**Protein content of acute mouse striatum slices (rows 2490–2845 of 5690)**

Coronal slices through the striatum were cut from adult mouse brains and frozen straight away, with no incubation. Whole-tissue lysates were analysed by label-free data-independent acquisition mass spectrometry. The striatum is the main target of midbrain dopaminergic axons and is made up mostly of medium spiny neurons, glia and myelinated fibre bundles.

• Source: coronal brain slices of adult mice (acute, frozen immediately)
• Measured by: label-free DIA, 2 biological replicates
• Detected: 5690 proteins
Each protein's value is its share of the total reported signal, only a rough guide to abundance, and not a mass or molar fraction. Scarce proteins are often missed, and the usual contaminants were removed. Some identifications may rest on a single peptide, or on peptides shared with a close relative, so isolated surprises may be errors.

Rank	Symbol	Protein	Amount (ppm)	Found in
2490	Coasy	Bifunctional coenzyme A synthase	41	2/2
2491	Abhd14b	Putative protein-lysine deacylase ABHD14B	41	2/2
2492	Isca1	Iron-sulfur cluster assembly 1 homolog, mitochondrial	41	2/2
2493	Naa15	N-alpha-acetyltransferase 15, NatA auxiliary subunit	41	2/2
2494	Nme3	Nucleoside diphosphate kinase 3	41	2/2
2495	Huwe1	E3 ubiquitin-protein ligase HUWE1	41	2/2
2496	Fam241b	Protein FAM241B	41	2/2
2497	Macrod1	ADP-ribose glycohydrolase MACROD1	40	2/2
2498	Exoc6b	Exocyst complex component 6B	40	2/2
2499	Iba57	Iron-sulfur cluster assembly factor IBA57, mitochondrial	40	2/2
2500	Cyth2	Cytohesin-2	40	2/2
2501	Pex14	Peroxisomal membrane protein PEX14	40	2/2
2502	Reps1	RalBP1-associated Eps domain-containing protein 1	40	2/2
2503	Rbm3	RNA-binding protein 3	40	2/2
2504	Prkar1b	cAMP-dependent protein kinase type I-beta regulatory subunit	40	2/2
2505	Abce1	ATP-binding cassette sub-family E member 1	40	2/2
2506	Pgm3	Phosphoacetylglucosamine mutase	40	2/2
2507	Vps13c	Intermembrane lipid transfer protein VPS13C	40	2/2
2508	Dtnb	Dystrobrevin beta	40	2/2
2509	Cacnb3	Voltage-dependent L-type calcium channel subunit beta-3	40	2/2
2510	Rp2	Protein XRP2	40	2/2
2511	Vps52	Vacuolar protein sorting-associated protein 52 homolog	40	2/2
2512	Frrs1l	DOMON domain-containing protein FRRS1L	40	2/2
2513	Zfyve1	Zinc finger FYVE domain-containing protein 1	40	2/2
2514	Rbm39	RNA-binding protein 39	40	2/2
2515	Hccs	Holocytochrome c-type synthase	40	2/2
2516	Ptges2	Prostaglandin E synthase 2	40	2/2
2517	Ptrhd1	Putative peptidyl-tRNA hydrolase PTRHD1	40	2/2
2518	Mettl26	Methyltransferase-like 26	40	2/2
2519	Vps11	Vacuolar protein sorting-associated protein 11 homolog	40	2/2
2520	Hook3	Protein Hook homolog 3	40	2/2
2521	Itfg1	T-cell immunomodulatory protein	40	2/2
2522	Dmwd	Dystrophia myotonica WD repeat-containing protein	40	2/2
2523	Hnrnpul1	Heterogeneous nuclear ribonucleoprotein U-like protein 1	40	2/2
2524	Tars2	Threonine--tRNA ligase, mitochondrial	40	2/2
2525	Eif3i	Eukaryotic translation initiation factor 3 subunit I	39	2/2
2526	Gyg1	Glycogenin-1	39	2/2
2527	Agpat4	1-acyl-sn-glycerol-3-phosphate acyltransferase delta	39	2/2
2528	Upf1	Regulator of nonsense transcripts 1	39	2/2
2529	Rab9b	Ras-related protein Rab-9B	39	2/2
2530	Pam	Peptidyl-glycine alpha-amidating monooxygenase	39	2/2
2531	Ndufaf3	NADH dehydrogenase [ubiquinone] 1 alpha subcomplex assembly factor 3	39	2/2
2532	Astn1	Astrotactin-1	39	2/2
2533	Enah	Protein enabled homolog	39	2/2
2534	Mlc1	Membrane protein MLC1	39	2/2
2535	Acsf3	Malonate--CoA ligase ACSF3, mitochondrial	39	2/2
2536	Ufd1	Ubiquitin recognition factor in ER-associated degradation protein 1	39	2/2
2537	Ptpn9	Tyrosine-protein phosphatase non-receptor type 9	39	2/2
2538	Slmap	Sarcolemmal membrane-associated protein	39	2/2
2539	Tnpo2	Transportin-2	39	2/2
2540	Akap12	A-kinase anchor protein 12	39	2/2
2541	Gss	Glutathione synthetase	39	2/2
2542	Cox20	Cytochrome c oxidase assembly protein COX20, mitochondrial	39	2/2
2543	Dcaf7	DDB1- and CUL4-associated factor 7	39	2/2
2544	Camsap3	Calmodulin-regulated spectrin-associated protein 3	39	2/2
2545	Eif4g2	Eukaryotic translation initiation factor 4 gamma 2	39	2/2
2546	Doc2a	Double C2-like domain-containing protein alpha	39	2/2
2547	Arfgef2	Brefeldin A-inhibited guanine nucleotide-exchange protein 2	39	2/2
2548	Sf3a1	Splicing factor 3A subunit 1	39	2/2
2549	Fnbp1l	Formin-binding protein 1-like	39	2/2
2550	Gipc1	PDZ domain-containing protein GIPC1	39	2/2
2551	Tm9sf2	Transmembrane 9 superfamily member 2	39	2/2
2552	Fmn2	Formin-2	39	2/2
2553	Hsd17b11	Estradiol 17-beta-dehydrogenase 11	39	2/2
2554	Sqstm1	Sequestosome-1	39	2/2
2555	Nup93	Nuclear pore complex protein Nup93	39	2/2
2556	Cacna1b	Voltage-dependent N-type calcium channel subunit alpha-1B	39	2/2
2557	Dtymk	Thymidylate kinase	39	2/2
2558	Grk3	G protein-coupled receptor kinase 3	39	2/2
2559	Ppil1	Peptidyl-prolyl cis-trans isomerase-like 1	39	2/2
2560	Igsf21	Immunoglobulin superfamily member 21	39	2/2
2561	Bnip3l	BCL2/adenovirus E1B 19 kDa protein-interacting protein 3-like	39	2/2
2562	Cryl1	Lambda-crystallin homolog	39	2/2
2563	Snrpa1	U2 small nuclear ribonucleoprotein A'	39	2/2
2564	Emc1	ER membrane protein complex subunit 1	38	2/2
2565	Eif2s3x	Eukaryotic translation initiation factor 2 subunit 3, X-linked	38	2/2
2566	Iglon5	IgLON family member 5	38	2/2
2567	Wipi2	WD repeat domain phosphoinositide-interacting protein 2	38	2/2
2568	Lgals1	Galectin-1	38	2/2
2569	Serinc3	Serine incorporator 3	38	2/2
2570	Trappc2l	Trafficking protein particle complex subunit 2-like protein	38	2/2
2571	Pdyn	Proenkephalin-B	38	2/2
2572	Vps18	Vacuolar protein sorting-associated protein 18 homolog	38	2/2
2573	Clpb	Mitochondrial disaggregase	38	2/2
2574	Erbin	Erbin	38	2/2
2575	Vps33b	Vacuolar protein sorting-associated protein 33B	38	2/2
2576	Mtnd5	NADH-ubiquinone oxidoreductase chain 5	38	2/2
2577	Dnajc8	DnaJ homolog subfamily C member 8	38	2/2
2578	Hsd17b7	3-keto-steroid reductase/17-beta-hydroxysteroid dehydrogenase 7	38	2/2
2579	Acads	Short-chain specific acyl-CoA dehydrogenase, mitochondrial	38	2/2
2580	Washc5	WASH complex subunit 5	38	2/2
2581	Ptp4a2	Protein tyrosine phosphatase type IVA 2	38	2/2
2582	Snrpd1	Small nuclear ribonucleoprotein Sm D1	38	2/2
2583	Hdlbp	Vigilin	38	2/2
2584	Nln	Neurolysin, mitochondrial	38	2/2
2585	Coq7	NADPH-dependent 3-demethoxyubiquinone 3-hydroxylase, mitochondrial	38	2/2
2586	C2cd4c	C2 calcium-dependent domain-containing protein 4C	38	2/2
2587	Kdsr	3-ketodihydrosphingosine reductase	38	2/2
2588	Mblac2	Acyl-coenzyme A thioesterase MBLAC2	38	2/2
2589	Syne1	Nesprin-1	37	2/2
2590	Acap2	Arf-GAP with coiled-coil, ANK repeat and PH domain-containing protein 2	37	2/2
2591	RTRAF	RNA transcription, translation and transport factor protein	37	2/2
2592	Pmm2	Phosphomannomutase 2	37	2/2
2593	Chrm4	Muscarinic acetylcholine receptor M4	37	2/2
2594	Hdhd3	Haloacid dehalogenase-like hydrolase domain-containing protein 3	37	2/2
2595	Nudt21	Cleavage and polyadenylation specificity factor subunit 5	37	2/2
2596	Dnajc19	Mitochondrial import inner membrane translocase subunit TIM14	37	2/2
2597	Nedd4	E3 ubiquitin-protein ligase NEDD4	37	2/2
2598	H1-1	Histone H1.1	37	2/2
2599	Snrpb/Snrpn	Small nuclear ribonucleoprotein-associated protein B	37	2/2
2600	Znf706	Zinc finger protein 706	37	2/2
2601	Plcg1	1-phosphatidylinositol 4,5-bisphosphate phosphodiesterase gamma-1	37	2/2
2602	Pllp	Plasmolipin	37	2/2
2603	Ablim1	Actin-binding LIM protein 1	37	2/2
2604	Nolc1	Nucleolar and coiled-body phosphoprotein 1	37	2/2
2605	Hddc2	5'-deoxynucleotidase HDDC2	37	2/2
2606	Kctd8	BTB/POZ domain-containing protein KCTD8	37	2/2
2607	Elmo2	Engulfment and cell motility protein 2	37	2/2
2608	Aimp2	Aminoacyl tRNA synthase complex-interacting multifunctional protein 2	37	2/2
2609	Etf1	Eukaryotic peptide chain release factor subunit 1	37	2/2
2610	Snrnp200	U5 small nuclear ribonucleoprotein 200 kDa helicase	37	2/2
2611	Rabggtb	Geranylgeranyl transferase type-2 subunit beta	37	2/2
2612	Fgf1	Fibroblast growth factor 1	37	2/2
2613	Lpcat4	Lysophospholipid acyltransferase LPCAT4	37	2/2
2614	Pcdhga4	Protocadherin gamma-A4	37	2/2
2615	Sf3a3	Splicing factor 3A subunit 3	37	2/2
2616	Stxbp6	Syntaxin-binding protein 6	37	2/2
2617	Prkaa1	5'-AMP-activated protein kinase catalytic subunit alpha-1	37	2/2
2618	Pcnp	PEST proteolytic signal-containing nuclear protein	37	2/2
2619	Exoc7	Exocyst complex component 7	37	2/2
2620	Vps13a	Intermembrane lipid transfer protein VPS13A	37	2/2
2621	Cul4b	Cullin-4B	37	2/2
2622	Dctn6	Dynactin subunit 6	37	2/2
2623	Ostc	Oligosaccharyltransferase complex subunit OSTC	37	2/2
2624	Ahi1	Jouberin	37	2/2
2625	Nt5c2	Cytosolic purine 5'-nucleotidase	37	2/2
2626	Rab2b	Ras-related protein Rab-2B	36	2/2
2627	Arhgap5	Rho GTPase-activating protein 5	36	2/2
2628	Magi2	Membrane-associated guanylate kinase, WW and PDZ domain-containing protein 2	36	2/2
2629	Selenom	Selenoprotein M	36	2/2
2630	Mrpl24	Large ribosomal subunit protein uL24m	36	2/2
2631	Pgs1	CDP-diacylglycerol--glycerol-3-phosphate 3-phosphatidyltransferase, mitochondrial	36	2/2
2632	Aldh3b1	Aldehyde dehydrogenase family 3 member B1	36	2/2
2633	Ier3ip1	Immediate early response 3-interacting protein 1	36	2/2
2634	Sparcl1	SPARC-like protein 1	36	2/2
2635	Cacng2	Voltage-dependent calcium channel gamma-2 subunit	36	2/2
2636	Nipsnap3b	Protein NipSnap homolog 3B	36	2/2
2637	Armt1	Damage-control phosphatase ARMT1	36	2/2
2638	Wdfy1	WD repeat and FYVE domain-containing protein 1	36	2/2
2639	Abcb1a	ATP-dependent translocase ABCB1	36	2/2
2640	Mboat7	Membrane-bound acylglycerophosphatidylinositol O-acyltransferase MBOAT7	36	2/2
2641	Nucks1	Nuclear ubiquitous casein and cyclin-dependent kinase substrate 1	36	2/2
2642	F3	Tissue factor	36	2/2
2643	Nexn	Nexilin	36	2/2
2644	Hsdl2	Hydroxysteroid dehydrogenase-like protein 2	36	2/2
2645	Psd	PH and SEC7 domain-containing protein 1	36	2/2
2646	Prickle2	Prickle-like protein 2	36	2/2
2647	Elp3	Elongator complex protein 3	36	2/2
2648	Aida	Axin interactor, dorsalization-associated protein	36	2/2
2649	Get4	Golgi to ER traffic protein 4 homolog	36	2/2
2650	Cisd3	CDGSH iron-sulfur domain-containing protein 3, mitochondrial	36	2/2
2651	Fam169a	Soluble lamin-associated protein of 75 kDa	36	2/2
2652	Ocrl	Inositol polyphosphate 5-phosphatase OCRL	36	2/2
2653	Dcun1d1	DCN1-like protein 1	36	2/2
2654	Mrps24	Small ribosomal subunit protein uS3m	36	2/2
2655	Fxr2	RNA-binding protein FXR2	36	2/2
2656	Eftud2	116 kDa U5 small nuclear ribonucleoprotein component	36	2/2
2657	Nudt16	U8 snoRNA-decapping enzyme	35	2/2
2658	Cars1	Cysteine--tRNA ligase, cytoplasmic	35	2/2
2659	Pam16	Mitochondrial import inner membrane translocase subunit TIM16	35	2/2
2660	Rnps1	RNA-binding protein with serine-rich domain 1	35	2/2
2661	Ntrk3	NT-3 growth factor receptor	35	2/2
2662	Dnaja4	DnaJ homolog subfamily A member 4	35	2/2
2663	Wdr44	WD repeat-containing protein 44	35	2/2
2664	Slc27a1	Long-chain fatty acid transport protein 1	35	2/2
2665	Babam2	BRISC and BRCA1-A complex member 2	35	2/2
2666	Dgke	Diacylglycerol kinase epsilon	35	2/2
2667	Eea1	Early endosome antigen 1	35	2/2
2668	Stmn3	Stathmin-3	35	2/2
2669	Pcyox1l	Prenylcysteine oxidase 1-like	35	2/2
2670	Fam98a	Protein FAM98A	35	2/2
2671	Agap1	Arf-GAP with GTPase, ANK repeat and PH domain-containing protein 1	35	2/2
2672	Mtmr2	Phosphatidylinositol-3,5-bisphosphate 3-phosphatase MTMR2	35	2/2
2673	Jcad	Junctional cadherin 5-associated protein	35	2/2
2674	Tbcd	Tubulin-specific chaperone D	35	2/2
2675	Ampd3	AMP deaminase 3	35	2/2
2676	Hspb1	Heat shock protein beta-1	35	2/2
2677	Ncln	BOS complex subunit NCLN	35	2/2
2678	Mrps15	Small ribosomal subunit protein uS15m	35	2/2
2679	Mark4	MAP/microtubule affinity-regulating kinase 4	35	2/2
2680	Trappc9	Trafficking protein particle complex subunit 9	35	2/2
2681	Cntn4	Contactin-4	35	2/2
2682	Slc16a1	Monocarboxylate transporter 1	35	2/2
2683	Syt3	Synaptotagmin-3	35	2/2
2684	Asl	Argininosuccinate lyase	35	2/2
2685	Scrg1	Scrapie-responsive protein 1	35	2/2
2686	Mmaa	Methylmalonic aciduria type A homolog, mitochondrial	35	2/2
2687	Robo2	Roundabout homolog 2	35	2/2
2688	Commd10	COMM domain-containing protein 10	35	2/2
2689	Pnkd	Probable thioesterase PNKD	35	2/2
2690	Msra	Mitochondrial peptide methionine sulfoxide reductase	35	2/2
2691	Efl1	Elongation factor-like GTPase 1	35	2/2
2692	Apool	MICOS complex subunit Mic27	35	2/2
2693	Tmco1	Calcium load-activated calcium channel	35	2/2
2694	Btbd8	BTB/POZ domain-containing protein 8	35	2/2
2695	Gbe1	1,4-alpha-glucan-branching enzyme	35	2/2
2696	Uchl5	Ubiquitin carboxyl-terminal hydrolase isozyme L5	35	2/2
2697	Ccdc127	Coiled-coil domain-containing protein 127	35	2/2
2698	Mbnl2	Muscleblind-like protein 2	35	2/2
2699	Abcd3	ATP-binding cassette sub-family D member 3	35	2/2
2700	Brox	BRO1 domain-containing protein BROX	35	2/2
2701	Katnb1	Katanin p80 WD40 repeat-containing subunit B1	35	2/2
2702	Srsf5	Serine/arginine-rich splicing factor 5	35	2/2
2703	Vti1a	Vesicle transport through interaction with t-SNAREs homolog 1A	35	2/2
2704	Gabrb3	Gamma-aminobutyric acid receptor subunit beta-3	35	2/2
2705	Gtpbp1	GTP-binding protein 1	34	2/2
2706	Clstn1	Calsyntenin-1	34	2/2
2707	Sf3b3	Splicing factor 3B subunit 3	34	2/2
2708	Maip1	m-AAA protease-interacting protein 1, mitochondrial	34	2/2
2709	P2ry12	P2Y purinoceptor 12	34	2/2
2710	Pde4dip	Myomegalin	34	2/2
2711	Ktn1	Kinectin	34	2/2
2712	Chchd7	Coiled-coil-helix-coiled-coil-helix domain-containing protein 7	34	2/2
2713	Mtap	S-methyl-5'-thioadenosine phosphorylase	34	2/2
2714	Lman2	Vesicular integral-membrane protein VIP36	34	2/2
2715	Camk2n1	Calcium/calmodulin-dependent protein kinase II inhibitor 1	34	2/2
2716	Snap29	Synaptosomal-associated protein 29	34	2/2
2717	Usp11	Ubiquitin carboxyl-terminal hydrolase 11	34	2/2
2718	Mrps34	Small ribosomal subunit protein mS34	34	2/2
2719	Syap1	Synapse-associated protein 1	34	2/2
2720	Ybx1	Y-box-binding protein 1	34	2/2
2721	Eml1	Echinoderm microtubule-associated protein-like 1	34	2/2
2722	Copg1	Coatomer subunit gamma-1	34	2/2
2723	Sf3b1	Splicing factor 3B subunit 1	34	2/2
2724	Trmt112	Multifunctional methyltransferase subunit TRM112-like protein	34	2/2
2725	Dad1	Dolichyl-diphosphooligosaccharide--protein glycosyltransferase subunit DAD1	34	2/2
2726	Arf6	ADP-ribosylation factor 6	34	2/2
2727	Qars1	Glutamine--tRNA ligase	34	2/2
2728	Ubxn1	UBX domain-containing protein 1	34	2/2
2729	Coq3	Ubiquinone biosynthesis O-methyltransferase, mitochondrial	34	2/2
2730	Eif3m	Eukaryotic translation initiation factor 3 subunit M	34	2/2
2731	Kifbp	KIF-binding protein	34	2/2
2732	Cpt2	Carnitine O-palmitoyltransferase 2, mitochondrial	34	2/2
2733	Clec2l	C-type lectin domain family 2 member L	34	2/2
2734	Mpdu1	Mannose-P-dolichol utilization defect 1 protein	34	2/2
2735	Tsc22d3	TSC22 domain family protein 3	34	2/2
2736	Dhdh	Trans-1,2-dihydrobenzene-1,2-diol dehydrogenase	34	2/2
2737	Glg1	Golgi apparatus protein 1	34	2/2
2738	Lamtor1	Ragulator complex protein LAMTOR1	34	2/2
2739	Crbn	Protein cereblon	34	2/2
2740	Srsf10	Serine/arginine-rich splicing factor 10	34	2/2
2741	Shisa9	Protein shisa-9	34	2/2
2742	Syt17	Synaptotagmin-17	34	2/2
2743	Nudt5	ADP-sugar pyrophosphatase	34	2/2
2744	Rgs10	Regulator of G-protein signaling 10	33	2/2
2745	Dip2a	Disco-interacting protein 2 homolog A	33	2/2
2746	Surf4	Surfeit locus protein 4	33	2/2
2747	Ciapin1	Anamorsin	33	2/2
2748	Rnf11	RING finger protein 11	33	2/2
2749	Myg1	MYG1 exonuclease	33	2/2
2750	Kiaa1671	Uncharacterized protein KIAA1671	33	2/2
2751	Gabra2	Gamma-aminobutyric acid receptor subunit alpha-2	33	2/2
2752	Ppp6r2	Serine/threonine-protein phosphatase 6 regulatory subunit 2	33	2/2
2753	Dnm2	Dynamin-2	33	2/2
2754	Tmed9	Transmembrane emp24 domain-containing protein 9	33	2/2
2755	Pde6d	Retinal rod rhodopsin-sensitive cGMP 3',5'-cyclic phosphodiesterase subunit delta	33	2/2
2756	Sort1	Sortilin	33	2/2
2757	Tmem163	Transmembrane protein 163	33	2/2
2758	Adam10	Disintegrin and metalloproteinase domain-containing protein 10	33	2/2
2759	Chgb	Secretogranin-1	33	2/2
2760	Ppp1r21	Protein phosphatase 1 regulatory subunit 21	33	2/2
2761	Grm1	Metabotropic glutamate receptor 1	33	2/2
2762	Mgst1	Microsomal glutathione S-transferase 1	33	2/2
2763	Prrc2c	Protein PRRC2C	33	2/2
2764	Ilk	Scaffold protein ILK	33	2/2
2765	Smpdl3b	Acid sphingomyelinase-like phosphodiesterase 3b	33	2/2
2766	Rabgef1	Rab5 GDP/GTP exchange factor	33	2/2
2767	Fbxo41	F-box only protein 41	33	2/2
2768	Grk2	Beta-adrenergic receptor kinase 1	33	2/2
2769	Rras	Ras-related protein R-Ras	33	2/2
2770	Celf4	CUGBP Elav-like family member 4	33	2/2
2771	Retreg2	Reticulophagy regulator 2	33	2/2
2772	Csnk1g3	Casein kinase I isoform gamma-3	33	2/2
2773	C1ql3	Complement C1q-like protein 3	33	2/2
2774	Nck2	Cytoplasmic protein NCK2	33	2/2
2775	Dzank1	Double zinc ribbon and ankyrin repeat-containing protein 1	33	2/2
2776	Akr1e2	1,5-anhydro-D-fructose reductase	33	2/2
2777	Vps33a	Vacuolar protein sorting-associated protein 33A	33	2/2
2778	Hcn1	Potassium/sodium hyperpolarization-activated cyclic nucleotide-gated channel 1	33	2/2
2779	Trim46	Tripartite motif-containing protein 46	33	2/2
2780	Dnajc7	DnaJ homolog subfamily C member 7	33	2/2
2781	Gba2	Non-lysosomal glucosylceramidase	33	2/2
2782	Pcbd2	Pterin-4-alpha-carbinolamine dehydratase 2	33	2/2
2783	Ptprn	Receptor-type tyrosine-protein phosphatase-like N	33	2/2
2784	Gapvd1	GTPase-activating protein and VPS9 domain-containing protein 1	33	2/2
2785	Adgrl2	Adhesion G protein-coupled receptor L2	32	2/2
2786	Snrpe	Small nuclear ribonucleoprotein E	32	2/2
2787	Srrm2	Serine/arginine repetitive matrix protein 2	32	2/2
2788	Dglucy	D-glutamate cyclase, mitochondrial	32	2/2
2789	Tstd3	Thiosulfate sulfurtransferase/rhodanese-like domain-containing protein 3	32	2/2
2790	Slc25a10	Mitochondrial dicarboxylate carrier	32	2/2
2791	Bpgm	Bisphosphoglycerate mutase	32	2/2
2792	Mapk1ip1l	MAPK-interacting and spindle-stabilizing protein-like	32	2/2
2793	Nck1	SH2/SH3 adapter protein Nck1	32	2/2
2794	Gjc3	Gap junction gamma-3 protein	32	2/2
2795	Hmgcs1	Hydroxymethylglutaryl-CoA synthase, cytoplasmic	32	2/2
2796	Ppp6r3	Serine/threonine-protein phosphatase 6 regulatory subunit 3	32	2/2
2797	Trappc6b	Trafficking protein particle complex subunit 6B	32	2/2
2798	Taok3	Serine/threonine-protein kinase TAO3	32	2/2
2799	Smarcc2	SWI/SNF complex subunit SMARCC2	32	2/2
2800	Chl1	Neural cell adhesion molecule L1-like protein	32	2/2
2801	Scfd1	Sec1 family domain-containing protein 1	32	2/2
2802	Atp9a	Probable phospholipid-transporting ATPase IIA	32	2/2
2803	Ddi2	Protein DDI1 homolog 2	32	2/2
2804	Fhit	Bis(5'-adenosyl)-triphosphatase	32	2/2
2805	Rasgrf2	Ras-specific guanine nucleotide-releasing factor 2	32	2/2
2806	Ggps1	Geranylgeranyl pyrophosphate synthase	32	2/2
2807	Timm10b	Mitochondrial import inner membrane translocase subunit Tim10 B	32	2/2
2808	Arhgap21	Rho GTPase-activating protein 21	32	2/2
2809	Srgap1	SLIT-ROBO Rho GTPase-activating protein 1	32	2/2
2810	Adap2	Arf-GAP with dual PH domain-containing protein 2	32	2/2
2811	Rbsn	Rabenosyn-5	32	2/2
2812	Rbm8a	RNA-binding protein 8A	32	2/2
2813	Rpl37a	Large ribosomal subunit protein eL43	32	2/2
2814	Ppih	Peptidyl-prolyl cis-trans isomerase H	32	2/2
2815	Anp32e	Acidic leucine-rich nuclear phosphoprotein 32 family member E	32	2/2
2816	Mix23	Protein MIX23	32	2/2
2817	Sec62	Translocation protein SEC62	32	2/2
2818	Adgrb1	Adhesion G protein-coupled receptor B1	32	2/2
2819	Mtmr7	Phosphatidylinositol-3-phosphate phosphatase MTMR7	32	2/2
2820	F8a1	40-kDa huntingtin-associated protein	32	2/2
2821	Acin1	Apoptotic chromatin condensation inducer in the nucleus	32	2/2
2822	Rundc3a	RUN domain-containing protein 3A	32	2/2
2823	Ddx42	ATP-dependent RNA helicase DDX42	32	2/2
2824	Grip1	Glutamate receptor-interacting protein 1	31	2/2
2825	Prkcd	Protein kinase C delta type	31	2/2
2826	Dhodh	Dihydroorotate dehydrogenase (quinone), mitochondrial	31	2/2
2827	Lmtk3	Serine/threonine-protein kinase LMTK3	31	2/2
2828	Map2k7	Dual specificity mitogen-activated protein kinase kinase 7	31	2/2
2829	Sorcs2	VPS10 domain-containing receptor SorCS2	31	2/2
2830	Trh	Pro-thyrotropin-releasing hormone	31	2/2
2831	Bltp3b	Bridge-like lipid transfer protein family member 3B	31	2/2
2832	Pnpla8	Calcium-independent phospholipase A2-gamma	31	2/2
2833	Slc12a6	Solute carrier family 12 member 6	31	2/2
2834	Ca14	Carbonic anhydrase 14	31	2/2
2835	Gfus	GDP-L-fucose synthase	31	2/2
2836	Agrn	Agrin	31	2/2
2837	Ghitm	Growth hormone-inducible transmembrane protein	31	2/2
2838	Krt19	Keratin, type I cytoskeletal 19	31	1/2
2839	Amer2	APC membrane recruitment protein 2	31	2/2
2840	Lclat1	Lysocardiolipin acyltransferase 1	31	2/2
2841	Kcnab1	Voltage-gated potassium channel subunit beta-1	31	2/2
2842	Pbdc1	Protein PBDC1	31	2/2
2843	Elmo1	Engulfment and cell motility protein 1	31	2/2
2844	Nenf	Neudesin	31	2/2
2845	Hexa	Beta-hexosaminidase subunit alpha	31	2/2